Proteome of undifferentiated human induced pluripotent stem cells before NGN2-driven neuronal induction (1 to 252 of 3030)

Human induced pluripotent stem cells were collected on the day neuronal differentiation began, before induction. Differentiation is driven by doxycycline-inducible overexpression of the transcription factor NGN2 (neurogenin-2), which converts stem cells directly into excitatory cortical-like neurons. This is the starting point of a time course that follows these neurons as they form synapses without supporting glia.

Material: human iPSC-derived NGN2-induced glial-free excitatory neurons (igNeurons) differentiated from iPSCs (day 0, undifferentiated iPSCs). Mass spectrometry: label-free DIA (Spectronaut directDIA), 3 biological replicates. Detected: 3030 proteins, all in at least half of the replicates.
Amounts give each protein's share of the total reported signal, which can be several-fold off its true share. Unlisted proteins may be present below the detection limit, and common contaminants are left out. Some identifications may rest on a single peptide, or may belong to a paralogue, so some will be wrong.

* GAPDH – Glyceraldehyde-3-phosphate dehydrogenase — 3.3%
* HSPA8 – Heat shock cognate 71 kDa protein — 1.8%
* PRDX1 – Peroxiredoxin-1 — 1.5%
* ENO1 – Alpha-enolase — 1.5%
* LDHB – L-lactate dehydrogenase B chain — 1.4%
* EEF2 – Elongation factor 2 — 1.1%
* PFN1 – Profilin-1 — 1.1%
* TUBB – Tubulin beta chain — 1%
* HNRNPK – Heterogeneous nuclear ribonucleoprotein K — 0.9%
* RAN – GTP-binding nuclear protein Ran — 0.71%
* HSPD1 – 60 kDa heat shock protein, mitochondrial — 0.67%
* GSTP1 – Glutathione S-transferase P — 0.67%
* ALDOA – Fructose-bisphosphate aldolase A — 0.66%
* RPL27A – Large ribosomal subunit protein uL15 — 0.63%
* RPSA – Small ribosomal subunit protein uS2 — 0.61%
* RPS13 – Small ribosomal subunit protein uS15 — 0.56%
* RPL18 – Large ribosomal subunit protein eL18 — 0.55%
* HSP90AB1 – Heat shock protein HSP 90-beta — 0.51%
* ATP5F1A – ATP synthase F(1) complex subunit alpha, mitochondrial — 0.5%
* PCBP1 – Poly(rC)-binding protein 1 — 0.5%
* TKT – Transketolase — 0.5%
* RPS18 – Small ribosomal subunit protein uS13 — 0.48%
* TPI1 – Triosephosphate isomerase — 0.48%
* RPS2 – Small ribosomal subunit protein uS5 — 0.47%
* AHCY – Adenosylhomocysteinase — 0.45%
* MIF – Macrophage migration inhibitory factor — 0.42%
* RPL4 – Large ribosomal subunit protein uL4 — 0.41%
* PHGDH – D-3-phosphoglycerate dehydrogenase — 0.41%
* PKM – Pyruvate kinase PKM — 0.39%
* HSP90B1 – Endoplasmin — 0.38%
* FASN – Fatty acid synthase — 0.38%
* HNRNPM – Heterogeneous nuclear ribonucleoprotein M — 0.38%
* DPYSL3 – Dihydropyrimidinase-related protein 3 — 0.38%
* RPL12 – Large ribosomal subunit protein uL11 — 0.38%
* TUBA4A – Tubulin alpha-4A chain — 0.37%
* TUBB2B – Tubulin beta-2B chain — 0.37%
* RACK1 – Small ribosomal subunit protein RACK1 — 0.35%
* RPS3A – Small ribosomal subunit protein eS1 — 0.35%
* RPL7 – Large ribosomal subunit protein uL30 — 0.35%
* MDH1 – Malate dehydrogenase, cytoplasmic — 0.34%
* RPL29 – Large ribosomal subunit protein eL29 — 0.33%
* RPL11 – Large ribosomal subunit protein uL5 — 0.33%
* RPL14 – Large ribosomal subunit protein eL14 — 0.33%
* RPL23 – Large ribosomal subunit protein uL14 — 0.33%
* HSP90AA1 – Heat shock protein HSP 90-alpha — 0.32%
* VCP – Transitional endoplasmic reticulum ATPase — 0.32%
* RPL5 – Large ribosomal subunit protein uL18 — 0.32%
* HNRNPU – Heterogeneous nuclear ribonucleoprotein U — 0.32%
* RPS8 – Small ribosomal subunit protein eS8 — 0.31%
* PRDX6 – Peroxiredoxin-6 — 0.31%
* NCL – Nucleolin — 0.31%
* RPL31 – Large ribosomal subunit protein eL31 — 0.31%
* RPL7A – Large ribosomal subunit protein eL8 — 0.3%
* RPL22 – Large ribosomal subunit protein eL22 — 0.29%
* RPL35 – Large ribosomal subunit protein uL29 — 0.29%
* LDHA – L-lactate dehydrogenase A chain — 0.28%
* EEF1B2 – Elongation factor 1-beta — 0.28%
* RPS20 – Small ribosomal subunit protein uS10 — 0.28%
* RPS10 – Small ribosomal subunit protein eS10 — 0.28%
* CCT8 – T-complex protein 1 subunit theta — 0.26%
* PPIA – Peptidyl-prolyl cis-trans isomerase A — 0.26%
* PCBP2 – Poly(rC)-binding protein 2 — 0.26%
* IDH1 – Isocitrate dehydrogenase [NADP] cytoplasmic — 0.25%
* RPL13 – Large ribosomal subunit protein eL13 — 0.25%
* HSPA5 – Endoplasmic reticulum chaperone BiP — 0.25%
* MDH2 – Malate dehydrogenase, mitochondrial — 0.25%
* HSPA9 – Stress-70 protein, mitochondrial — 0.25%
* CCT3 – T-complex protein 1 subunit gamma — 0.24%
* ATIC – Bifunctional purine biosynthesis protein ATIC — 0.24%
* EEF1D – Elongation factor 1-delta — 0.24%
* KHSRP – Far upstream element-binding protein 2 — 0.24%
* RPS14 – Small ribosomal subunit protein uS11 — 0.24%
* PEBP1 – Phosphatidylethanolamine-binding protein 1 — 0.23%
* TUBB4B – Tubulin beta-4B chain — 0.23%
* RPS19 – Small ribosomal subunit protein eS19 — 0.23%
* PDIA3 – Protein disulfide-isomerase A3 — 0.22%
* RPL6 – Large ribosomal subunit protein eL6 — 0.22%
* EEF1G – Elongation factor 1-gamma — 0.22%
* DPYSL2 – Dihydropyrimidinase-related protein 2 — 0.22%
* PCLO – Protein piccolo — 0.22%
* FUBP1 – Far upstream element-binding protein 1 — 0.22%
* XRCC5 – X-ray repair cross-complementing protein 5 — 0.22%
* GDI2 – Rab GDP dissociation inhibitor beta — 0.22%
* TUBB1 – Tubulin beta-1 chain — 0.21%
* PRDX2 – Peroxiredoxin-2 — 0.21%
* PRDX3 – Thioredoxin-dependent peroxide reductase, mitochondrial — 0.21%
* VCL – Vinculin — 0.21%
* MTHFD1 – C-1-tetrahydrofolate synthase, cytoplasmic — 0.21%
* PSAT1 – Phosphoserine aminotransferase — 0.2%
* RPS5 – Small ribosomal subunit protein uS7 — 0.2%
* CSE1L – Exportin-2 — 0.2%
* UCHL1 – Ubiquitin carboxyl-terminal hydrolase isozyme L1 — 0.2%
* STIP1 – Stress-induced-phosphoprotein 1 — 0.2%
* H1-5 – Histone H1.5 — 0.19%
* UGP2 – UTP--glucose-1-phosphate uridylyltransferase — 0.19%
* RPS9 – Small ribosomal subunit protein uS4 — 0.19%
* RPLP1 – Large ribosomal subunit protein P1 — 0.19%
* RPL10 – Large ribosomal subunit protein uL16 — 0.19%
* PHB1 – Prohibitin 1 — 0.19%
* RPS16 – Small ribosomal subunit protein uS9 — 0.19%
* SRSF1 – Serine/arginine-rich splicing factor 1 — 0.19%
* TRAP1 – Heat shock protein 75 kDa, mitochondrial — 0.19%
* HADH – Hydroxyacyl-coenzyme A dehydrogenase, mitochondrial — 0.18%
* RPS15A – Small ribosomal subunit protein uS8 — 0.18%
* RPS3 – Small ribosomal subunit protein uS3 — 0.18%
* RPS11 – Small ribosomal subunit protein uS17 — 0.18%
* RPLP0 – Large ribosomal subunit protein uL10 — 0.18%
* ATP5F1B – ATP synthase F(1) complex subunit beta, mitochondrial — 0.18%
* TARS1 – Threonine--tRNA ligase 1, cytoplasmic — 0.18%
* H4C1 – Histone H4 — 0.17%
* NPM1 – Nucleophosmin — 0.17%
* REM2 – GTP-binding protein REM 2 — 0.17%
* HNRNPC – Heterogeneous nuclear ribonucleoproteins C1/C2 — 0.17%
* PGD – 6-phosphogluconate dehydrogenase, decarboxylating — 0.17%
* DDX5 – Probable ATP-dependent RNA helicase DDX5 — 0.17%
* SHMT2 – Serine hydroxymethyltransferase, mitochondrial — 0.17%
* SLC3A2 – Amino acid transporter heavy chain SLC3A2 — 0.17%
* RCC2 – Protein RCC2 — 0.16%
* MCM3 – DNA replication licensing factor MCM3 — 0.16%
* PDIA4 – Protein disulfide-isomerase A4 — 0.16%
* YWHAZ – 14-3-3 protein zeta/delta — 0.16%
* RPS6 – Small ribosomal subunit protein eS6 — 0.16%
* SERPINH1 – Serpin H1 — 0.16%
* XRCC6 – X-ray repair cross-complementing protein 6 — 0.16%
* RPL10A – Large ribosomal subunit protein uL1 — 0.16%
* ERP29 – Endoplasmic reticulum resident protein 29 — 0.16%
* RPL3 – Large ribosomal subunit protein uL3 — 0.16%
* HNRNPF – Heterogeneous nuclear ribonucleoprotein F — 0.16%
* CCT7 – T-complex protein 1 subunit eta — 0.16%
* RPS25 – Small ribosomal subunit protein eS25 — 0.16%
* CCT2 – T-complex protein 1 subunit beta — 0.16%
* TALDO1 – Transaldolase — 0.15%
* CCT6A – T-complex protein 1 subunit zeta — 0.15%
* RPS4X – Small ribosomal subunit protein eS4, X isoform — 0.15%
* RPL28 – Large ribosomal subunit protein eL28 — 0.15%
* PRKDC – DNA-dependent protein kinase catalytic subunit — 0.15%
* CTSD – Cathepsin D — 0.15%
* IGF2BP1 – Insulin-like growth factor 2 mRNA-binding protein 1 — 0.15%
* TANC2 – Protein TANC2 — 0.15%
* VDAC2 – Non-selective voltage-gated ion channel VDAC2 — 0.14%
* POTEF – POTE ankyrin domain family member F — 0.14%
* ADH5 – Alcohol dehydrogenase class-3 — 0.14%
* HSPE1 – 10 kDa heat shock protein, mitochondrial — 0.14%
* RPL27 – Large ribosomal subunit protein eL27 — 0.14%
* UBA1 – Ubiquitin-like modifier-activating enzyme 1 — 0.14%
* HMGCS1 – Hydroxymethylglutaryl-CoA synthase, cytoplasmic — 0.14%
* ACLY – ATP-citrate synthase — 0.14%
* EPRS1 – Bifunctional glutamate/proline--tRNA ligase — 0.14%
* FSCN1 – Fascin — 0.14%
* APEX1 – DNA repair nuclease/redox regulator APEX1 — 0.14%
* CALR – Calreticulin — 0.14%
* CNDP2 – Cytosolic non-specific dipeptidase — 0.14%
* LMNB1 – Lamin-B1 — 0.14%
* YWHAE – 14-3-3 protein epsilon — 0.14%
* VDAC1 – Non-selective voltage-gated ion channel VDAC1 — 0.14%
* RPL34 – Large ribosomal subunit protein eL34 — 0.14%
* VIM – Vimentin — 0.13%
* KPNB1 – Importin subunit beta-1 — 0.13%
* EIF4A1 – Eukaryotic initiation factor 4A-I — 0.13%
* ACOT7 – Cytosolic acyl coenzyme A thioester hydrolase — 0.13%
* PODXL – Podocalyxin — 0.13%
* PARK7 – Parkinson disease protein 7 — 0.13%
* SNRPD3 – Small nuclear ribonucleoprotein Sm D3 — 0.12%
* RAB22A – Ras-related protein Rab-22A — 0.12%
* APRT – Adenine phosphoribosyltransferase — 0.12%
* RPL21 – Large ribosomal subunit protein eL21 — 0.12%
* HSP90AA4P – Putative heat shock protein HSP 90-alpha A4 — 0.12%
* RPL17 – Large ribosomal subunit protein uL22 — 0.12%
* AARS1 – Alanine--tRNA ligase, cytoplasmic — 0.12%
* PAICS – Bifunctional phosphoribosylaminoimidazole carboxylase/phosphoribosylaminoimidazole succinocarboxamide synthetase — 0.12%
* BCAT1 – Branched-chain-amino-acid aminotransferase, cytosolic — 0.12%
* PSMB1 – Proteasome subunit beta type-1 — 0.12%
* PDIA6 – Protein disulfide-isomerase A6 — 0.12%
* DDOST – Dolichyl-diphosphooligosaccharide--protein glycosyltransferase 48 kDa subunit — 0.12%
* RPS12 – Small ribosomal subunit protein eS12 — 0.12%
* AKR1B1 – Aldo-keto reductase family 1 member B1 — 0.12%
* KPNA2 – Importin subunit alpha-1 — 0.11%
* IMPDH2 – Inosine-5'-monophosphate dehydrogenase 2 — 0.11%
* MAT2A – S-adenosylmethionine synthase isoform type-2 — 0.11%
* CLTC – Clathrin heavy chain 1 — 0.11%
* SF3B1 – Splicing factor 3B subunit 1 — 0.11%
* CAD – Multifunctional protein CAD — 0.11%
* SSBP1 – Single-stranded DNA-binding protein, mitochondrial — 0.11%
* MT-CO2 – Cytochrome c oxidase subunit 2 — 0.11%
* HNRNPA2B1 – Heterogeneous nuclear ribonucleoproteins A2/B1 — 0.11%
* TRIM28 – Transcription intermediary factor 1-beta — 0.11%
* GARS1 – Glycine--tRNA ligase — 0.11%
* RPL38 – Large ribosomal subunit protein eL38 — 0.11%
* RABL3 – Rab-like protein 3 — 0.11%
* PGK1 – Phosphoglycerate kinase 1 — 0.11%
* RPS23 – Small ribosomal subunit protein uS12 — 0.11%
* PRMT1 – Protein arginine N-methyltransferase 1 — 0.11%
* NAP1L1 – Nucleosome assembly protein 1-like 1 — 0.11%
* HNRNPD – Heterogeneous nuclear ribonucleoprotein D0 — 0.1%
* PPP2R1A – Serine/threonine-protein phosphatase 2A 65 kDa regulatory subunit A alpha isoform — 0.1%
* GART – Trifunctional purine biosynthetic protein adenosine-3 — 0.1%
* CFL1 – Cofilin-1 — 0.1%
* RPL24 – Large ribosomal subunit protein eL24 — 0.1%
* SRSF3 – Serine/arginine-rich splicing factor 3 — 0.1%
* HSPH1 – Heat shock protein 105 kDa — 0.1%
* PSMA4 – Proteasome subunit alpha type-4 — 0.1%
* ASNS – Asparagine synthetase [glutamine-hydrolyzing] — 0.1%
* ELAVL1 – ELAV-like protein 1 — 0.1%
* GOT2 – Aspartate aminotransferase, mitochondrial — 0.099%
* PLD3 – 5'-3' exonuclease PLD3 — 0.099%
* GANAB – Neutral alpha-glucosidase AB — 0.098%
* G3BP1 – Ras GTPase-activating protein-binding protein 1 — 0.098%
* HSPA4 – Heat shock 70 kDa protein 4 — 0.097%
* TARDBP – TAR DNA-binding protein 43 — 0.096%
* PA2G4 – Proliferation-associated protein 2G4 — 0.096%
* NUDC – Nuclear migration protein nudC — 0.096%
* MCM2 – DNA replication licensing factor MCM2 — 0.096%
* SNRPD2 – Small nuclear ribonucleoprotein Sm D2 — 0.096%
* TUFM – Elongation factor Tu, mitochondrial — 0.095%
* RTN4 – Reticulon-4 — 0.095%
* CCT4 – T-complex protein 1 subunit delta — 0.095%
* LRPPRC – Leucine-rich PPR motif-containing protein, mitochondrial — 0.094%
* FKBP4 – Peptidyl-prolyl cis-trans isomerase FKBP4 — 0.094%
* RPLP2 – Large ribosomal subunit protein P2 — 0.094%
* WDR1 – WD repeat-containing protein 1 — 0.094%
* KHDRBS1 – KH domain-containing, RNA-binding, signal transduction-associated protein 1 — 0.094%
* RPL8 – Large ribosomal subunit protein uL2 — 0.093%
* HMGB3 – High mobility group protein B3 — 0.093%
* PCNA – Proliferating cell nuclear antigen — 0.093%
* CLIC1 – Chloride intracellular channel protein 1 — 0.093%
* PSMC2 – 26S proteasome regulatory subunit 7 — 0.093%
* FLNA – Filamin-A — 0.093%
* TCP1 – T-complex protein 1 subunit alpha — 0.093%
* PTGES3 – Prostaglandin E synthase 3 — 0.092%
* PPIB – Peptidyl-prolyl cis-trans isomerase B — 0.092%
* PTBP1 – Polypyrimidine tract-binding protein 1 — 0.091%
* RPS7 – Small ribosomal subunit protein eS7 — 0.091%
* SF3B3 – Splicing factor 3B subunit 3 — 0.09%
* SLC25A3 – Solute carrier family 25 member 3 — 0.09%
* ALDH7A1 – Alpha-aminoadipic semialdehyde dehydrogenase — 0.089%
* RPL30 – Large ribosomal subunit protein eL30 — 0.089%
* EIF4A3 – Eukaryotic initiation factor 4A-III — 0.089%
* NASP – Nuclear autoantigenic sperm protein — 0.087%
* HNRNPH1 – Heterogeneous nuclear ribonucleoprotein H — 0.087%
* BUB3 – Mitotic checkpoint protein BUB3 — 0.086%
* PHB2 – Prohibitin-2 — 0.085%
* RPN1 – Dolichyl-diphosphooligosaccharide--protein glycosyltransferase subunit 1 — 0.085%
* CACYBP – Calcyclin-binding protein — 0.084%
* IARS1 – Isoleucine--tRNA ligase, cytoplasmic — 0.082%
* LIN28A – Protein lin-28 homolog A — 0.082%
* ZYX – Zyxin — 0.082%
* ANXA5 – Annexin A5 — 0.081%
* PSMC3 – 26S proteasome regulatory subunit 6A — 0.081%
* GPI – Glucose-6-phosphate isomerase — 0.08%
* FKBP1A – Peptidyl-prolyl cis-trans isomerase FKBP1A — 0.08%
* PSMA1 – Proteasome subunit alpha type-1 — 0.08%
* YARS1 – Tyrosine--tRNA ligase, cytoplasmic — 0.08%

The most abundant proteins are glycolytic enzymes, chaperones, the antioxidant peroxiredoxin-1 and many ribosomal proteins, which fits fast-growing, translationally active stem cells. Serine synthesis (PHGDH) and fatty acid synthase are also prominent, both typical of proliferating pluripotent cells. The three replicates are cultures of a single iPSC line from one donor, not separate individuals.